## 2-Aminoacrylic acid

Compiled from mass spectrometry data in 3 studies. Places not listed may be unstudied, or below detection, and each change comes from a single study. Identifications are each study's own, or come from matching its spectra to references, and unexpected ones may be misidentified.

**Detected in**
* skeletal muscle (Bos taurus)	1 study
* larva (Danio rerio)	1 study
* liver (Mus musculus)	1 study